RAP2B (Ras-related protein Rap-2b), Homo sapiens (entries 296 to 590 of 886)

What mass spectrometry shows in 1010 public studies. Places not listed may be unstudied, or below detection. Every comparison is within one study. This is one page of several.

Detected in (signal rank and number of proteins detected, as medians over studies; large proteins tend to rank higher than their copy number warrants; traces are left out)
* LM2 cells: no. 2600 of 7400 (1 study)
* NUGC-4 cells: no. 1500 of 2300 (1 study)
* medulla oblongata: no. 1700 of 2900 (1 study)
* AML blasts: no. 2300 of 5800 (2 studies, 1800 to 2900)
* A549 cells (Homo sapiens with Influenza A virus): no. 2900 of 8600 (3 studies, 1600 to 3500)
* visceral adipose tissue: no. 1500 of 2400 (2 studies)
* HCT116 cells: no. 2400 of 6000 (25 studies, middle half 2000 to 2900)
* myocardium: no. 2400 of 6000 (1 study)
* pluripotent stem cells: no. 2300 of 5600 (1 study)
* medulloblastoma tumor: no. 2800 of 8300 (1 study)
* bone marrow mesenchymal stromal cells: no. 2200 of 4800 (2 studies, 1500 to 2800)
* SW1990 cells: no. 2600 of 7000 (1 study)
* transplanted colon organoids: no. 2100 of 4700 (1 study)
* glioblastoma stem cells: no. 1500 of 2500 (1 study)
* SK-OV-3 cells: no. 2200 of 4800 (1 study)
* ME-1 cells: no. 2400 of 5800 (1 study)
* medulloblastoma: no. 2700 of 7700 (2 studies, 2700 to 2800)
* hCMEC/D3 cells: no. 2300 of 5500 (2 studies, 1300 to 3300)
* dermal lymphatic endothelial cells: no. 2100 of 4600 (1 study)
* RPE1 cells: no. 2200 of 5100 (2 studies, 2000 to 2500)
* imBMEP-A cells: no. 1900 of 3500 (1 study)
* cortical organoids: no. 2200 of 4900 (3 studies, 1900 to 3300)
* WI-38 cells: no. 1600 of 2500 (1 study)
* NUGC cells: no. 1500 of 2200 (1 study)
* low-density neutrophils: no. 1800 of 3200 (1 study)
* colorectal tumor: no. 2500 of 6100 (3 studies, 2300 to 2800)
* NT2-D1 cells: no. 2200 of 4800 (1 study)
* cancer-associated fibroblasts: no. 2600 of 6700 (2 studies, 890 to 4300)
* HPAC cells: no. 2500 of 6100 (1 study)
* LX-2 cells: no. 2700 of 7300 (2 studies, 1300 to 4200)
* sensorimotor cortex: no. 1800 of 3200 (1 study)
* kidney: no. 2100 of 4200 (4 studies, 1200 to 2400)
* brain organoids (Homo sapiens with Oropouche virus): no. 2300 of 5200 (1 study)
* colon: no. 2100 of 4400 (5 studies, 1500 to 3000)
* OKF6/TERT1 cells: no. 2100 of 4100 (1 study)
* MCF-7 cells: no. 2400 of 5500 (18 studies, middle half 1700 to 2600)
* white matter: no. 1800 of 3100 (4 studies, 500 to 2500)
* iPSC-derived retinal pigment epithelium: no. 2800 of 7600 (1 study)
* olfactory mucosa: no. 1900 of 3300 (1 study)
* regulatory T cells: no. 1800 of 3100 (1 study)
* cerebellum: no. 1900 of 3500 (4 studies, 1500 to 2400)
* acute myeloid leukemia cells: no. 2100 of 4300 (1 study)
* fibroblastic foci: no. 1700 of 2700 (1 study)
* melanoma tumor: no. 1700 of 2700 (1 study)
* A549 cells (Homo sapiens with Human adenovirus C serotype 5): no. 2500 of 5600 (1 study)
* PL-21 cells: no. 2500 of 5700 (1 study)
* SCC-25 cells: no. 1900 of 3300 (1 study)
* MKN45 cells: no. 1600 of 2400 (1 study)
* myospheres: no. 1600 of 2500 (1 study)
* EGI-1 cells: no. 2500 of 5800 (1 study)
* AC16 cells: no. 2700 of 6500 (2 studies, 2200 to 3100)
* head and neck squamous cell carcinoma tumor: no. 3200 of 9200 (1 study)
* exocrine pancreas: no. 2500 of 5800 (2 studies, 2000 to 3000)
* HEK293 cells: no. 2800 of 6900 (26 studies, middle half 2300 to 3500)
* conventional CD4+ T cells: no. 1800 of 3000 (1 study)
* kidney tubules: no. 2300 of 5000 (1 study)
* LPS141 cells: no. 2700 of 6600 (1 study)
* myoblasts: no. 1900 of 3400 (1 study)
* iPSC-derived myoblasts: no. 2500 of 5700 (1 study)
* exocrine pancreas parenchyma: no. 1700 of 2500 (1 study)
* myoblasts (Homo sapiens with Zika virus): no. 1900 of 3300 (1 study)
* THP-1 macrophages (Homo sapiens with Vaccinia virus): no. 2800 of 7200 (1 study)
* iPSC-derived cortical neurons: no. 2500 of 5500 (2 studies, 2200 to 2700)
* stem cell-derived islets: no. 2300 of 4700 (1 study)
* bone marrow plasma cells: no. 2200 of 4400 (2 studies, 560 to 3900)
* frontal lobe: no. 1800 of 2900 (1 study)
* MOLM-13 cells: no. 2900 of 7600 (2 studies, 2700 to 3200)
* SIG-M5 cells: no. 2600 of 5800 (1 study)
* iPSC-derived astrocytes: no. 2800 of 6800 (4 studies, 1400 to 4100)
* cardiac microtissue: no. 1900 of 3300 (1 study)
* iPSC-derived cardiomyocytes: no. 2700 of 6400 (4 studies, 2600 to 2800)
* colon cancer cells: no. 2700 of 6100 (1 study)
* placenta barrier model: no. 2800 of 7000 (1 study)
* embryonic stem cells: no. 2900 of 7100 (6 studies, 2000 to 4600)
* iPSC-derived neurons: no. 2900 of 7500 (4 studies, 2000 to 4400)
* tumor: no. 2700 of 6200 (1 study)
* skeletal muscle: no. 2100 of 3700 (4 studies, 520 to 2900)
* MCF7-TR cells: no. 1900 of 3100 (1 study)
* SK-N-SH cells (Homo sapiens with Japanese encephalitis virus): no. 1900 of 3200 (1 study)
* MEG-01 cells: no. 2900 of 7300 (2 studies, 2300 to 3500)
* HPNE cells: no. 2400 of 4900 (1 study)
* tonsil: no. 2100 of 3600 (2 studies, 1400 to 2700)
* MM.1S cells: no. 2500 of 5400 (7 studies, 1400 to 3100)
* Tig120 fibroblasts: no. 2000 of 3500 (1 study)
* SW1463 cells: no. 3200 of 8600 (1 study)
* bronchial epithelial cells (Homo sapiens with Severe acute respiratory syndrome coronavirus 2): no. 2500 of 5400 (1 study)
* N/TERT keratinocytes: no. 2400 of 4700 (1 study)
* bronchial epithelial cells: no. 2300 of 4600 (2 studies, 1800 to 2800)
* SeAx cells: no. 2000 of 3500 (1 study)
* OCI-AML2 cells: no. 2500 of 5200 (2 studies, 2200 to 2800)
* foreskin fibroblasts: no. 2500 of 5100 (2 studies, 1200 to 3800)
* colon mucosa: no. 2300 of 4600 (2 studies, 2200 to 2500)
* adipose-derived stem cells: no. 1900 of 3100 (1 study)
* pancreatic stellate cells: no. 2300 of 4200 (1 study)
* SW480 cells: no. 3100 of 7900 (5 studies, 1300 to 4400)
* bronchial epithelial cells (Homo sapiens with Severe acute respiratory syndrome-related coronavirus): no. 2600 of 5400 (1 study)
* RD cells: no. 3100 of 7700 (2 studies, 2800 to 3300)
* SK-N-SH cells: no. 2000 of 3300 (1 study)
* 22Rv1 cells: no. 2600 of 5600 (4 studies, 2200 to 3200)
* A549 cells: no. 3000 of 7100 (20 studies, middle half 1800 to 3600)
* HSMM-C3 cells: no. 2300 of 4100 (1 study)
* NB4 cells: no. 2500 of 4900 (2 studies, 2100 to 2800)
* jejunal enterocytes: no. 2800 of 6200 (1 study)
* SQ20B cells: no. 2000 of 3200 (1 study)
* trophoblast stem cells: no. 2600 of 5200 (2 studies, 2200 to 2900)
* chronic lymphocytic leukemia cells: no. 2200 of 4000 (2 studies, 1800 to 2700)
* dorsolateral prefrontal cortex: no. 1900 of 2800 (1 study)
* A549 cells (Homo sapiens with Influenza B virus): no. 2600 of 5300 (1 study)
* iPS cells: no. 2900 of 6700 (2 studies, 2100 to 3700)
* hESC-derived organoids: no. 3000 of 7200 (1 study)
* SNU-387 cells: no. 2800 of 6300 (2 studies, 2300 to 3400)
* SK-N-SH cells (Homo sapiens with West Nile virus): no. 2000 of 3200 (1 study)
* 1321N1 cells: no. 3700 of 11000 (1 study)
* right atrial appendage: no. 2200 of 3900 (1 study)
* Huh7 cells: no. 3100 of 7400 (9 studies, middle half 2800 to 4300)
* Panc-1 cells: no. 2900 of 6600 (5 studies, 1700 to 4800)
* iPSC-derived midbrain progenitor cells: no. 2900 of 6700 (1 study)
* THP-1 cells (Homo sapiens with Mycobacterium marinum): no. 2000 of 3100 (1 study)
* pancreatic tumor: no. 3300 of 8200 (2 studies, 1900 to 4700)
* astrocytes: no. 2500 of 4800 (2 studies, 1800 to 3200)
* UPMD2 cells: no. 2000 of 3200 (1 study)
* liver: no. 2500 of 4800 (16 studies, middle half 1900 to 3200)
* THP-1 cells: no. 2800 of 6100 (7 studies, 1200 to 3700)
* PSN1 cells: no. 3400 of 8900 (1 study)
* MDA-MB-468 cells: no. 2700 of 5600 (5 studies, 1600 to 5700)
* MRC-5 cells: no. 2800 of 5900 (1 study)
* mammary xenograft tumor (Homo sapiens with Mus musculus): no. 3300 of 8100 (1 study)
* SEM cells: no. 3300 of 8100 (1 study)
* PNT1A cells: no. 2700 of 5300 (1 study)
* H460 cells: no. 2000 of 3000 (1 study)
* UT-7 cells: no. 2800 of 5900 (1 study)
* HepAD38 cells: no. 2500 of 4400 (1 study)
* HEL cells: no. 2700 of 5500 (1 study)
* SCC61 cells: no. 2100 of 3300 (1 study)
* HFF cells infected with parasites (Toxoplasma gondii with Homo sapiens): no. 2400 of 4000 (1 study)
* VCaP cells: no. 2900 of 6300 (2 studies, 2500 to 3400)
* Ewing sarcoma cells: no. 3200 of 7300 (1 study)
* mesenchymal stem cells: no. 3000 of 6300 (3 studies, 1200 to 4300)
* SH-SY5Y cells: no. 3500 of 8900 (6 studies, 2300 to 6300)
* DKFZ-BT66 cells: no. 2800 of 5700 (1 study)
* ovarian carcinoma: no. 2500 of 4400 (1 study)
* HT-29 cells: no. 3300 of 7500 (5 studies, 1400 to 4700)
* EOL-1 cells: no. 2900 of 5900 (1 study)
* aortic smooth muscle cells: no. 2700 of 5300 (1 study)
* ES-2 cells: no. 2600 of 4800 (1 study)
* pancreatic duct-like organoids: no. 2700 of 5200 (2 studies, 2700 to 2800)
* induced pluripotent stem cells: no. 3300 of 7700 (14 studies, middle half 2600 to 3800)
* HFF-1 cells (Homo sapiens with Human betaherpesvirus 5): no. 2700 of 5100 (1 study)
* SW480 and SW620 cells: no. 2300 of 3700 (1 study)
* HAP1 cells: no. 3200 of 7100 (8 studies, middle half 2800 to 3900)
* BT-549 cells: no. 3200 of 7000 (3 studies, 1800 to 3400)
* MV4-11 cells: no. 3400 of 7700 (2 studies, 3200 to 3500)
* Jurkat cells: no. 3100 of 6500 (9 studies, middle half 2900 to 3800)
* hepatic progenitor cells: no. 2200 of 3400 (1 study)
* colon organoids: no. 3400 of 7500 (1 study)
* HCCLM3 cells: no. 3000 of 5800 (1 study)
* RKO cells: no. 3200 of 7000 (5 studies, 2800 to 4100)
* T-REx-293 cells: no. 3700 of 8900 (1 study)
* MRC-5 cells (Homo sapiens with Simian adenovirus Y25 with Severe acute respiratory syndrome coronavirus 2): no. 3000 of 5900 (1 study)
* iPSC-derived neuronal cells: no. 3400 of 7600 (1 study)
* A375R cells: no. 2900 of 5600 (1 study)
* iPSC-derived cardioids: no. 2600 of 4600 (1 study)
* T2 cells: no. 2700 of 4700 (1 study)
* WaGa cells (Homo sapiens with Merkel cell polyomavirus): no. 2500 of 4200 (1 study)
* HGEK-16 gingival keratinocytes (Homo sapiens with Aggregatibacter aphrophilus): no. 2200 of 3300 (1 study)
* skeletal muscle myotubes: no. 2300 of 3600 (1 study)
* A549-ACE2 cells (Homo sapiens with Severe acute respiratory syndrome coronavirus 2): no. 2900 of 5500 (2 studies, 2000 to 3800)
* Caco-2 cells: no. 2800 of 5200 (3 studies, 2600 to 3900)
* retinal pigment epithelium: no. 3300 of 7100 (1 study)
* BLM cells: no. 3500 of 7700 (1 study)
* SKM-1 cells: no. 3100 of 6000 (1 study)
* BJ-5ta cells: no. 3200 of 6400 (1 study)
* neural progenitor cells: no. 3400 of 7300 (3 studies, 2900 to 3700)
* LS174T cells: no. 3100 of 6000 (1 study)
* meibomian gland carcinoma cells: no. 2400 of 3800 (1 study)
* TIG-3 cells: no. 3300 of 6700 (1 study)
* RH36 cells: no. 2600 of 4300 (1 study)
* EBC-1 cells: no. 2800 of 5000 (2 studies, 1800 to 3800)
* A673 cells: no. 3100 of 5900 (2 studies, 2800 to 3400)
* skin-derived mast cells: no. 2600 of 4100 (1 study)
* naive T cells: no. 3000 of 5400 (1 study)
* BeWo b30 cells: no. 2500 of 4000 (1 study)
* KG-1 cells: no. 3100 of 6000 (1 study)
* OPM-2 cells: no. 3700 of 8100 (1 study)
* MM6 cells: no. 3100 of 5900 (1 study)
* coronary artery endothelial cells: no. 2800 of 4800 (2 studies, 2400 to 3200)
* cancer cell lines: no. 3300 of 6600 (1 study)
* HEK293T cells: no. 3400 of 7100 (19 studies, middle half 3000 to 4000)
* NCI-H1568 cells: no. 3500 of 7200 (1 study)
* astrocytes (Homo sapiens with Human immunodeficiency virus 1 with Severe acute respiratory syndrome coronavirus 2): no. 3100 of 5600 (1 study)
* coronary artery smooth muscle cells: no. 2500 of 3600 (2 studies, 2300 to 2600)
* skin tumor: no. 3300 of 6500 (1 study)
* RS4;11 cells: no. 3100 of 5800 (1 study)
* NCI-H660 cells: no. 4000 of 9500 (1 study)
* gastric cancer cell lines: no. 3600 of 7500 (1 study)
* pancreatic neuroendocrine neoplasm: no. 3500 of 7000 (1 study)
* granulosa cells: no. 2800 of 4600 (3 studies, 2200 to 3000)
* HEL92.1.7 cells: no. 3200 of 5800 (1 study)
* right atrium: no. 3000 of 5300 (1 study)
* cholangiocytes: no. 3600 of 7500 (1 study)
* choroid plexus organoids: no. 3300 of 6300 (1 study)
* DAOY cells: no. 3200 of 5900 (2 studies, 3200 to 3300)
* PeTa cells: no. 2500 of 3700 (1 study)
* Huh7 xenograft tumor (Homo sapiens with Mus musculus): no. 2800 of 4400 (1 study)
* astrocytes (Homo sapiens with Severe acute respiratory syndrome coronavirus 2): no. 3100 of 5600 (1 study)
* LNCaP cells: no. 3400 of 6400 (4 studies, 2300 to 4200)
* hTERT RPE-1 cells: no. 3600 of 7100 (3 studies, 2100 to 4200)
* left ventricle: no. 3200 of 5600 (4 studies, 2200 to 4400)
* BT-474 cells: no. 3700 of 7700 (2 studies, 3300 to 4200)
* SUM159PT cells: no. 3200 of 5600 (5 studies, 1800 to 4000)
* liver spheroids: no. 3300 of 5900 (1 study)
* HFFF-TERT fibroblasts (Homo sapiens with human cytomegalovirus): no. 3600 of 7300 (1 study)
* lung microvascular endothelial cells: no. 2900 of 4600 (1 study)
* Mono-Mac-6 cells: no. 3300 of 6000 (1 study)
* tumor pericytes: no. 3200 of 5600 (1 study)
* Burkitt lymphoma tumor: no. 3000 of 4900 (1 study)
* germinal vesicle oocytes: no. 3300 of 6000 (1 study)
* interventricular septum: no. 3200 of 5400 (1 study)
* KM12 cells: no. 3500 of 6700 (1 study)
* intracellular in epithelial cells (Pseudomonas aeruginosa with Homo sapiens): no. 2800 of 4200 (1 study)
* CD34+ hematopoietic stem/progenitor cells: no. 3600 of 7000 (1 study)
* Kasumi-1 cells: no. 3100 of 5200 (2 studies)
* LM3 cells: no. 3100 of 5300 (1 study)
* DLD-1 cells: no. 4100 of 8900 (3 studies, 2900 to 4300)
* LP-1 cells: no. 3900 of 8100 (1 study)
* SK-BR-3 cells: no. 3200 of 5600 (1 study)
* KG-1a cells: no. 3400 of 6000 (1 study)
* colorectal adenoma: no. 3400 of 6300 (2 studies, 2500 to 4400)
* OCI-AML5 cells: no. 3400 of 5900 (1 study)
* MelJuSo cells: no. 3600 of 6700 (1 study)
* fibroblasts (Homo sapiens with Murine respirovirus): no. 3800 of 7300 (1 study)
* OVCAR-8 cells: no. 3600 of 6600 (1 study)
* sperm: no. 3600 of 6800 (2 studies, 2500 to 4700)
* AC16 cells (Homo sapiens with Severe acute respiratory syndrome coronavirus 2): no. 2900 of 4400 (1 study)
* left atrium: no. 3200 of 5300 (1 study)
* QBI-293 cells: no. 3700 of 7000 (1 study)
* U-937 cells: no. 3500 of 6100 (4 studies, 1800 to 4200)
* ML-2 cells: no. 3400 of 5800 (1 study)
* entorhinal cortex: no. 3100 of 4800 (1 study)
* cultured breast cell line: no. 3800 of 6900 (1 study)
* telencephalic organoids: no. 3500 of 5900 (1 study)
* K029A cells: no. 3700 of 6600 (1 study)
* 1BR3-hTERT cells: no. 3900 of 7400 (1 study)
* pancreas: no. 3600 of 6300 (2 studies, 3500 to 3800)
* LGG275 astrocytoma cells: no. 3300 of 5300 (1 study)
* A375 cells: no. 3500 of 5800 (7 studies, 2300 to 5300)
* pericytes: no. 3700 of 6500 (1 study)
* T47D cells: no. 3500 of 5600 (3 studies, 2200 to 3900)
* HFFF-TERT fibroblasts (Homo sapiens with Vaccinia virus): no. 3900 of 6900 (2 studies, 2900 to 4900)
* HBEC3-KT cells: no. 3200 of 4600 (1 study)
* testis: no. 3500 of 5700 (1 study)
* GP2d cells: no. 3700 of 6200 (1 study)
* pancreatic islets: no. 3900 of 6900 (1 study)
* TT cells: no. 4200 of 8100 (1 study)
* Ishikawa cells: no. 3500 of 5400 (2 studies, 2500 to 4400)
* Huh7 cells (Homo sapiens with MERS coronavirus): no. 3900 of 6900 (1 study)
* HFFF-TERT fibroblasts: no. 3900 of 6900 (2 studies, 3000 to 4800)
* HFFF-TERT fibroblasts (Homo sapiens with Human betaherpesvirus 5): no. 4000 of 7000 (2 studies, 2600 to 5300)
* Huh7 cells (Homo sapiens with SARS coronavirus): no. 3800 of 6500 (1 study)
* fibroblasts (Homo sapiens with human cytomegalovirus): no. 3900 of 6600 (1 study)
* Hep3B2.1-7 cells: no. 3900 of 6600 (1 study)
* A-498 cells: no. 4100 of 7400 (1 study)
* 2-cell embryo: no. 3700 of 6100 (1 study)
* PLB-985 cells: no. 3700 of 5900 (1 study)
* HEK293T cells (Homo sapiens with Severe acute respiratory syndrome coronavirus 2): no. 3500 of 5200 (1 study)
* NALM-6 cells: no. 4300 of 8100 (1 study)
* OCI-AML3 cells: no. 3800 of 6000 (1 study)
* CA1 region of hippocampus: no. 3500 of 5300 (1 study)
* induced neurons: no. 4500 of 8700 (2 studies, 3600 to 5500)
* Caco-2 cells (Homo sapiens with Severe acute respiratory syndrome coronavirus 2): no. 3500 of 5200 (3 studies, 2700 to 3900)
* pericytes (Homo sapiens with Severe acute respiratory syndrome coronavirus 2): no. 3900 of 6500 (1 study)
* LS180 cells: no. 5200 of 11000 (1 study)
* NCI-H2030 cells: no. 4000 of 6500 (2 studies, 3500 to 4500)
* SNU-423 cells: no. 4100 of 6600 (1 study)
* HUVEC-CS cells: no. 3900 of 5900 (1 study)
* pericytes (Homo sapiens with Human immunodeficiency virus 1 with Severe acute respiratory syndrome coronavirus 2): no. 4100 of 6500 (1 study)
* Ramos cells: no. 4200 of 6700 (2 studies, 4000 to 4300)
* iPSC-derived dopaminergic neurons: no. 4800 of 8800 (1 study)
* Huh7 cells (Homo sapiens with Severe acute respiratory syndrome coronavirus 2): no. 4500 of 7600 (1 study)
* glioma stem cells: no. 4700 of 8500 (2 studies, 3200 to 6300)
* KM12L4a cells: no. 3900 of 5600 (1 study)
* COR-L24 cells: no. 4800 of 8500 (1 study)
* A549-ACE2 cells: no. 4000 of 6000 (2 studies, 3900 to 4100)
* Flp-In 293 cells: no. 4600 of 7700 (1 study)
* 293T cells (Homo sapiens with Severe acute respiratory syndrome coronavirus 2): no. 4600 of 7600 (1 study)
* OCI-Ly1 cells: no. 4700 of 7900 (1 study)
* HFFF2 cells (Homo sapiens with Human betaherpesvirus 5): no. 4400 of 6800 (1 study)
* 293T cells: no. 4600 of 7600 (1 study)
* kidney tubular epithelial cells: no. 5100 of 9200 (1 study)
* giant cell tumor of bone cells: no. 4500 of 7000 (1 study)
* BT-20 cells: no. 4900 of 8100 (1 study)
* kidney tubulointerstitium: no. 4500 of 6800 (1 study)
* JJN-3 cells: no. 5000 of 8400 (1 study)
* SNU-C5 cells (Homo sapiens with Escherichia coli): no. 5300 of 9100 (1 study)
* NCI-H929 cells: no. 5100 of 8500 (1 study)